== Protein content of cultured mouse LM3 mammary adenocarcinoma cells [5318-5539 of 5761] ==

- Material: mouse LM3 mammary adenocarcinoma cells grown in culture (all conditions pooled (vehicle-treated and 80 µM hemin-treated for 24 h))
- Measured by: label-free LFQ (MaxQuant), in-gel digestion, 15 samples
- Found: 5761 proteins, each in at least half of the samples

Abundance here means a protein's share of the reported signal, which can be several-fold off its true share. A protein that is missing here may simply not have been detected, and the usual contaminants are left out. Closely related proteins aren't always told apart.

Rmnd1 (Required for meiotic nuclear division protein 1 homolog): 1.8 ppm, seen in 10 of 15; Acyp2 (Acylphosphatase-2): 1.8 ppm, seen in 10 of 15; Limk2 (LIM domain kinase 2): 1.8 ppm, seen in 13 of 15; Tasor2 (Protein TASOR 2): 1.8 ppm; Bloc1s1 (Biogenesis of lysosome-related organelles complex 1 subunit 1): 1.8 ppm, seen in 10 of 15; Exd2 (Exonuclease 3'-5' domain-containing protein 2): 1.8 ppm, seen in 12 of 15; Kif1c (Kinesin-like protein KIF1C): 1.8 ppm, seen in 10 of 15; Osbpl7 (Oxysterol-binding protein): 1.8 ppm, seen in 13 of 15; Nlrp6 (NACHT, LRR and PYD domains-containing protein 6): 1.8 ppm, seen in 11 of 15; Vma12 (Vacuolar ATPase assembly protein VMA12): 1.8 ppm, seen in 10 of 15; Znf609 (Zinc finger protein 609): 1.8 ppm, seen in 10 of 15; Slc27a1 (Long-chain fatty acid transport protein 1): 1.8 ppm, seen in 8 of 15; Pias2 (E3 SUMO-protein ligase PIAS2): 1.8 ppm, seen in 14 of 15; Ece1 (Endothelin-converting enzyme 1): 1.8 ppm, seen in 10 of 15.
Taf8 (Transcription initiation factor TFIID subunit 8): 1.7 ppm, seen in 10 of 15; Gls2 (Glutaminase liver isoform, mitochondrial): 1.7 ppm, seen in 14 of 15; D8Ertd738e (Leydig cell tumor 10 kDa protein homolog): 1.7 ppm, seen in 14 of 15; Cenpa (Histone H3-like centromeric protein A): 1.7 ppm, seen in 10 of 15; Slc15a4 (Solute carrier family 15 member 4): 1.7 ppm, seen in 8 of 15; Plek2 (Pleckstrin-2): 1.7 ppm, seen in 12 of 15; Pomk (Protein O-mannose kinase): 1.7 ppm, seen in 14 of 15; Nhlrc3 (NHL repeat-containing protein 3): 1.7 ppm, seen in 11 of 15; Polr3f (DNA-directed RNA polymerase III subunit RPC6): 1.7 ppm, seen in 12 of 15; Zmiz1 (Zinc finger MIZ domain-containing protein 1): 1.7 ppm, seen in 11 of 15; Ptprg (Receptor-type tyrosine-protein phosphatase gamma): 1.7 ppm, seen in 11 of 15; Ehd2 (EH domain-containing protein 2): 1.7 ppm, seen in 13 of 15; Slc44a1 (Choline transporter-like protein 1): 1.7 ppm, seen in 14 of 15; Sec61a2 (Protein transport protein Sec61 subunit alpha isoform 2): 1.7 ppm, seen in 14 of 15.
Tmem259 (Membralin): 1.7 ppm, seen in 11 of 15; Bcas3 (BCAS3 microtubule associated cell migration factor): 1.7 ppm; 2410002F23Rik (RIKEN cDNA 2410002F23 gene): 1.7 ppm; Elf2 (ETS-related transcription factor Elf-2): 1.7 ppm, seen in 14 of 15; Adat3 (Probable inactive tRNA-specific adenosine deaminase-like protein 3): 1.7 ppm, seen in 12 of 15; Tti2 (TELO2-interacting protein 2): 1.7 ppm, seen in 12 of 15; Chek2 (Serine/threonine-protein kinase Chk2): 1.7 ppm, seen in 14 of 15; Dusp16 (Dual specificity phosphatase 16): 1.7 ppm, seen in 11 of 15; Clcn7 (H(+)/Cl(-) exchange transporter 7): 1.7 ppm, seen in 10 of 15; Chtf8 (Chromosome transmission fidelity protein 8 homolog): 1.7 ppm, seen in 11 of 15; Paxip1 (PAX-interacting protein 1): 1.7 ppm, seen in 14 of 15; Nsd3 (Histone-lysine N-methyltransferase NSD3): 1.7 ppm, seen in 14 of 15; Arid4b (AT-rich interactive domain-containing protein 4B): 1.7 ppm, seen in 10 of 15; Fanci (Fanconi anemia group I protein homolog): 1.7 ppm.
Spns1 (Protein spinster homolog 1): 1.7 ppm, seen in 9 of 15; Med8 (Mediator of RNA polymerase II transcription subunit 8): 1.7 ppm, seen in 9 of 15; Incenp (Inner centromere protein): 1.6 ppm, seen in 10 of 15; Clcc1 (Chloride channel CLIC-like protein 1): 1.6 ppm, seen in 14 of 15; Ciao2a (Cytosolic iron-sulfur assembly component 2A): 1.6 ppm, seen in 11 of 15; Nfx1 (Transcriptional repressor NF-X1): 1.6 ppm, seen in 11 of 15; Pole2 (DNA polymerase epsilon subunit 2): 1.6 ppm, seen in 11 of 15; Bloc1s4 (Biogenesis of lysosome-related organelles complex 1 subunit 4): 1.6 ppm, seen in 12 of 15; Samd12 (Sterile alpha motif domain-containing protein 12): 1.6 ppm, seen in 12 of 15; Sufu (Suppressor of fused homolog): 1.6 ppm, seen in 13 of 15; Vrk3 (Serine/threonine-protein kinase VRK3): 1.6 ppm, seen in 12 of 15; Pole (DNA polymerase epsilon catalytic subunit A): 1.6 ppm, seen in 10 of 15; Pdss2 (All trans-polyprenyl-diphosphate synthase PDSS2): 1.6 ppm, seen in 10 of 15; Nrde2 (Nuclear exosome regulator NRDE2): 1.6 ppm.
Lrrc8e (Volume-regulated anion channel subunit LRRC8E): 1.6 ppm; Pag1 (Phosphoprotein associated with glycosphingolipid-enriched microdomains 1): 1.6 ppm, seen in 9 of 15; Ferry3 (FERRY endosomal RAB5 effector complex subunit 3): 1.6 ppm, seen in 10 of 15; Ubac1 (Ubiquitin-associated domain-containing protein 1): 1.6 ppm, seen in 14 of 15; Dync2li1 (Cytoplasmic dynein 2 light intermediate chain 1): 1.6 ppm, seen in 14 of 15; Tmco6 (Transmembrane and coiled-coil domain-containing protein 6): 1.6 ppm, seen in 11 of 15; Haspin (Serine/threonine-protein kinase haspin): 1.6 ppm, seen in 14 of 15; Hlcs (Biotin--protein ligase): 1.6 ppm, seen in 13 of 15; Copz2 (Coatomer subunit zeta-2): 1.6 ppm, seen in 11 of 15; Ogg1 (N-glycosylase/DNA lyase): 1.6 ppm, seen in 12 of 15; Zfc3h1 (Zinc finger, C3H1-type containing): 1.6 ppm, seen in 11 of 15; Crcp (DNA-directed RNA polymerase III subunit RPC9): 1.6 ppm, seen in 10 of 15; Taok3 (Serine/threonine-protein kinase TAO3): 1.6 ppm, seen in 11 of 15; N4bp1 (NEDD4-binding protein 1): 1.6 ppm, seen in 12 of 15.
Nlrx1 (NLR family member X1): 1.6 ppm, seen in 10 of 15; Vgll4 (Transcription cofactor vestigial-like protein 4): 1.6 ppm, seen in 10 of 15; Polr3b (DNA-directed RNA polymerase III subunit RPC2): 1.6 ppm, seen in 12 of 15; Tada3 (Transcriptional adapter 3): 1.6 ppm; Sun2 (SUN domain-containing protein 2): 1.5 ppm, seen in 13 of 15; Slc25a19 (Mitochondrial thiamine pyrophosphate carrier): 1.5 ppm, seen in 13 of 15; Uvrag (UV radiation resistance-associated protein): 1.5 ppm, seen in 9 of 15; Dhrs3 (Short-chain dehydrogenase/reductase 3): 1.5 ppm, seen in 10 of 15; Ice2 (Little elongation complex subunit 2): 1.5 ppm, seen in 14 of 15; Kcnn4 (Intermediate conductance calcium-activated potassium channel protein 4): 1.5 ppm, seen in 11 of 15; Rfx5 (DNA-binding protein Rfx5): 1.5 ppm, seen in 13 of 15; Ptar1 (Protein prenyltransferase alpha subunit repeat containing 1): 1.5 ppm, seen in 11 of 15; Nabp1 (SOSS complex subunit B2): 1.5 ppm, seen in 11 of 15; Phf14 (PHD finger protein 14): 1.5 ppm, seen in 13 of 15.
Ephb3 (Ephrin type-B receptor 3): 1.5 ppm, seen in 11 of 15; Fez2 (Fasciculation and elongation protein zeta-2): 1.5 ppm, seen in 14 of 15; Aar2 (Protein AAR2 homolog): 1.5 ppm, seen in 11 of 15; Appbp2 (Amyloid protein-binding protein 2): 1.5 ppm; Slc30a6 (Zinc transporter 6): 1.5 ppm, seen in 10 of 15; Plekhf2 (Pleckstrin homology domain-containing family F member 2): 1.5 ppm, seen in 9 of 15; Sac3d1 (SAC3 domain-containing protein 1): 1.5 ppm, seen in 12 of 15; Hps5 (BLOC-2 complex member HPS5): 1.5 ppm; Hmmr (Hyaluronan mediated motility receptor): 1.5 ppm, seen in 8 of 15; Dlgap4 (Disks large-associated protein 4): 1.5 ppm, seen in 14 of 15; Clk4 (Dual specificity protein kinase CLK4): 1.5 ppm, seen in 13 of 15; Tgs1 (Trimethylguanosine synthase): 1.5 ppm, seen in 12 of 15; Pgk2 (Phosphoglycerate kinase 2): 1.5 ppm, seen in 10 of 15; C2cd2l (Phospholipid transfer protein C2CD2L): 1.5 ppm, seen in 14 of 15.
Atf6 (Cyclic AMP-dependent transcription factor ATF-6 alpha): 1.5 ppm, seen in 10 of 15; Bmp2k (BMP-2-inducible protein kinase): 1.5 ppm, seen in 10 of 15; Nt5dc1 (5'-nucleotidase domain-containing protein 1): 1.5 ppm, seen in 14 of 15; Slc25a26 (Mitochondrial S-adenosylmethionine carrier protein): 1.5 ppm; Mllt11 (Protein AF1q): 1.5 ppm, seen in 12 of 15; Lyst (Lysosomal-trafficking regulator): 1.5 ppm, seen in 13 of 15; Phf8 (Histone lysine demethylase PHF8): 1.5 ppm, seen in 14 of 15; Dis3l (DIS3-like exonuclease 1): 1.5 ppm; Pnpla8 (Calcium-independent phospholipase A2-gamma): 1.5 ppm, seen in 13 of 15; Hgfac (Hepatocyte growth factor activator serine protease): 1.5 ppm, seen in 13 of 15; Mttp (Microsomal triglyceride transfer protein large subunit): 1.5 ppm, seen in 14 of 15; Ppp1r11 (E3 ubiquitin-protein ligase PPP1R11): 1.5 ppm, seen in 10 of 15; Six4 (Homeobox protein SIX4): 1.5 ppm, seen in 12 of 15; Borcs5 (BLOC-1-related complex subunit 5): 1.5 ppm, seen in 13 of 15.
Slc20a2 (Sodium-dependent phosphate transporter 2): 1.5 ppm, seen in 8 of 15; Golph3l (Golgi phosphoprotein 3-like): 1.5 ppm, seen in 13 of 15; Taf5 (Transcription initiation factor TFIID subunit 5): 1.5 ppm, seen in 13 of 15; Snx24 (Sorting nexin-24): 1.5 ppm; Arf2 (ADP-ribosylation factor 2): 1.4 ppm, seen in 12 of 15; Csnk1e (Casein kinase I isoform epsilon): 1.4 ppm, seen in 10 of 15; Znhit2 (Zinc finger HIT domain-containing protein 2): 1.4 ppm, seen in 11 of 15; Faim (Fas apoptotic inhibitory molecule 1): 1.4 ppm, seen in 10 of 15; Syngr1 (Synaptogyrin-1): 1.4 ppm, seen in 9 of 15; Cwc25 (Pre-mRNA-splicing factor CWC25 homolog): 1.4 ppm, seen in 14 of 15; Mtmr12 (Myotubularin-related protein 12): 1.4 ppm; Ints15 (Integrator complex subunit 15): 1.4 ppm, seen in 14 of 15; Ldb1 (LIM domain-binding protein 1): 1.4 ppm, seen in 9 of 15; Tmppe (Transmembrane protein with metallophosphoesterase domain): 1.4 ppm.
Mtg1 (Mitochondrial ribosome-associated GTPase 1): 1.4 ppm, seen in 10 of 15; Otud5 (OTU domain-containing protein 5): 1.4 ppm, seen in 9 of 15; Recql (ATP-dependent DNA helicase Q1): 1.4 ppm, seen in 13 of 15; Pacs2 (Phosphofurin acidic cluster sorting protein 2): 1.4 ppm, seen in 13 of 15; Yif1a (Protein YIF1A): 1.4 ppm, seen in 14 of 15; Tbc1d22b (TBC1 domain family, member 22B): 1.4 ppm, seen in 11 of 15; Vamp4 (Vesicle-associated membrane protein 4): 1.4 ppm, seen in 10 of 15; Trim26 (Tripartite motif-containing protein 26): 1.4 ppm, seen in 14 of 15; Bloc1s6 (Biogenesis of lysosome-related organelles complex 1 subunit 6): 1.4 ppm, seen in 13 of 15; Gxylt1 (Glucoside xylosyltransferase 1): 1.4 ppm, seen in 14 of 15; Rem2 (GTP-binding protein REM 2): 1.4 ppm, seen in 13 of 15; Adam9 (Disintegrin and metalloproteinase domain-containing protein 9): 1.4 ppm, seen in 12 of 15; Ehf (ETS homologous factor): 1.4 ppm, seen in 8 of 15; Actr8 (Actin-related protein 8): 1.4 ppm, seen in 13 of 15.
Ibtk (Inhibitor of Bruton tyrosine kinase): 1.4 ppm, seen in 12 of 15; Mtres1 (Mitochondrial transcription rescue factor 1): 1.4 ppm, seen in 8 of 15; Phrf1 (PHD and RING finger domain-containing protein 1): 1.4 ppm, seen in 12 of 15; Ap4b1 (AP-4 complex subunit beta-1): 1.4 ppm, seen in 14 of 15; Syvn1 (E3 ubiquitin-protein ligase synoviolin): 1.4 ppm, seen in 10 of 15; Bltp3a (Bridge-like lipid transfer protein family member 3A): 1.4 ppm, seen in 12 of 15; Pfkfb4 (6-phosphofructo-2-kinase/fructose-2,6-bisphosphatase 4): 1.3 ppm, seen in 10 of 15; Tfcp2 (Alpha-globin transcription factor CP2): 1.3 ppm, seen in 12 of 15; Washc3 (WASH complex subunit 3): 1.3 ppm, seen in 11 of 15; Atf1 (Cyclic AMP-dependent transcription factor ATF-1): 1.3 ppm, seen in 9 of 15; Clp1 (Polyribonucleotide 5'-hydroxyl-kinase Clp1): 1.3 ppm, seen in 9 of 15; Sorcs2 (VPS10 domain-containing receptor SorCS2): 1.3 ppm; Rel (Proto-oncogene c-Rel): 1.3 ppm, seen in 13 of 15; Tmem263 (Transmembrane protein 263): 1.3 ppm, seen in 9 of 15.
Mzt2 (Mitotic-spindle organizing protein 2): 1.3 ppm, seen in 13 of 15; Pex12 (Peroxisome assembly protein 12): 1.3 ppm, seen in 14 of 15; Ccm2 (Cerebral cavernous malformations protein 2 homolog): 1.3 ppm, seen in 12 of 15; Lysmd2 (LysM and putative peptidoglycan-binding domain-containing protein 2): 1.3 ppm, seen in 12 of 15; Slc44a3 (Choline transporter-like protein 3): 1.3 ppm, seen in 9 of 15; Banp (Protein BANP): 1.3 ppm, seen in 14 of 15; Parp4 (Protein mono-ADP-ribosyltransferase PARP4): 1.3 ppm, seen in 10 of 15; Secisbp2l (Selenocysteine insertion sequence-binding protein 2-like): 1.3 ppm, seen in 9 of 15; Taf1 (Transcription initiation factor TFIID subunit 1): 1.3 ppm; Phkb (Phosphorylase b kinase regulatory subunit beta): 1.3 ppm, seen in 12 of 15; Ctdsp1 (Carboxy-terminal domain RNA polymerase II polypeptide A small phosphatase 1): 1.3 ppm; Gtf2h2 (General transcription factor IIH subunit 2): 1.3 ppm, seen in 13 of 15; Maff (Transcription factor MafF): 1.3 ppm, seen in 11 of 15; Ttk (Dual specificity protein kinase TTK): 1.3 ppm, seen in 8 of 15.
Scrn1 (Secernin-1): 1.3 ppm, seen in 13 of 15; Ptprf (Receptor-type tyrosine-protein phosphatase F): 1.3 ppm, seen in 11 of 15; Dnajc21 (DnaJ homolog subfamily C member 21): 1.3 ppm, seen in 8 of 15; Abl2 (Tyrosine-protein kinase ABL2): 1.3 ppm, seen in 10 of 15; Dym (Dymeclin): 1.3 ppm; Fam193a (Protein FAM193A): 1.3 ppm, seen in 11 of 15; Rgs3 (Regulator of G-protein signaling 3): 1.3 ppm; Rsbn1 (Lysine-specific demethylase 9): 1.3 ppm, seen in 9 of 15; Frmd4a (FERM domain-containing protein 4A): 1.3 ppm, seen in 10 of 15; Prss8 (Prostasin): 1.3 ppm, seen in 9 of 15; Mical3 ([F-actin]-monooxygenase MICAL3): 1.3 ppm, seen in 9 of 15; Rad9a (Cell cycle checkpoint control protein RAD9A): 1.3 ppm, seen in 14 of 15; Rab3d (Ras-related protein Rab-3D): 1.3 ppm, seen in 10 of 15; Vhl (von Hippel-Lindau disease tumor suppressor): 1.2 ppm, seen in 11 of 15.
Trim65 (E3 ubiquitin-protein ligase TRIM65): 1.2 ppm, seen in 14 of 15; Mau2 (MAU2 chromatid cohesion factor homolog): 1.2 ppm, seen in 12 of 15; Usf1 (Upstream stimulatory factor 1): 1.2 ppm, seen in 13 of 15; Hus1 (Checkpoint protein HUS1): 1.2 ppm, seen in 12 of 15; Plpp2 (Phospholipid phosphatase 2): 1.2 ppm, seen in 11 of 15; Alg14 (UDP-N-acetylglucosamine transferase subunit ALG14): 1.2 ppm, seen in 10 of 15; Ccnl1 (Cyclin-L1): 1.2 ppm, seen in 9 of 15; Phc3 (Polyhomeotic-like protein 3): 1.2 ppm, seen in 12 of 15; Cldnd1 (Claudin domain-containing protein 1): 1.2 ppm, seen in 11 of 15; Mettl15 (12S rRNA N(4)-cytidine methyltransferase METTL15): 1.2 ppm, seen in 14 of 15; Tns4 (Tensin-4): 1.2 ppm, seen in 9 of 15; Rab13 (Ras-related protein Rab-13): 1.2 ppm, seen in 9 of 15; Vps41 (Vacuolar protein sorting-associated protein 41 homolog): 1.2 ppm, seen in 10 of 15; Foxr1 (Forkhead box protein R1): 1.2 ppm, seen in 10 of 15.
Shroom1 (Protein Shroom1): 1.2 ppm, seen in 10 of 15; Znf346 (Zinc finger protein 346): 1.2 ppm, seen in 10 of 15; Alkbh7 (Alpha-ketoglutarate-dependent dioxygenase alkB homolog 7, mitochondrial): 1.2 ppm, seen in 10 of 15; Cxxc1 (CXXC-type zinc finger protein 1): 1.2 ppm, seen in 9 of 15; Gmeb1 (Glucocorticoid modulatory element-binding protein 1): 1.2 ppm, seen in 9 of 15; Gtpbp2 (GTP-binding protein 2): 1.2 ppm, seen in 11 of 15; Pbx1 (Pre-B-cell leukemia transcription factor 1): 1.2 ppm, seen in 9 of 15; Vldlr (Very low-density lipoprotein receptor): 1.2 ppm, seen in 12 of 15; Nkapd1 (NKAP domain containing 1): 1.2 ppm, seen in 9 of 15; Nudt7 (Peroxisomal coenzyme A diphosphatase NUDT7): 1.2 ppm, seen in 9 of 15; Pus7l (Pseudouridylate synthase PUS7L): 1.2 ppm, seen in 9 of 15; Chd2 (Chromodomain-helicase-DNA-binding protein 2): 1.2 ppm, seen in 13 of 15; Helb (DNA helicase B): 1.2 ppm, seen in 8 of 15; Gjb4 (Gap junction beta-4 protein): 1.2 ppm, seen in 10 of 15.
Ammecr1l (AMMECR1-like protein): 1.2 ppm, seen in 9 of 15; Rbm43 (RNA-binding protein 43): 1.2 ppm, seen in 12 of 15; Ap4s1 (AP-4 complex subunit sigma-1): 1.2 ppm, seen in 14 of 15; Slc30a9 (Proton-coupled zinc antiporter SLC30A9, mitochondrial): 1.2 ppm, seen in 9 of 15; Ankrd13a (Ankyrin repeat domain-containing protein 13A): 1.2 ppm, seen in 12 of 15; Rnf13 (E3 ubiquitin-protein ligase RNF13): 1.2 ppm, seen in 8 of 15; Asxl1 (Polycomb group protein ASXL1): 1.2 ppm, seen in 11 of 15; Synj1 (Synaptojanin-1): 1.2 ppm, seen in 9 of 15; Aptx (Aprataxin): 1.2 ppm, seen in 9 of 15; Prcp (Lysosomal Pro-X carboxypeptidase): 1.2 ppm, seen in 12 of 15; Gdpgp1 (GDP-D-glucose phosphorylase 1): 1.2 ppm, seen in 14 of 15; Hira (Protein HIRA): 1.1 ppm, seen in 14 of 15.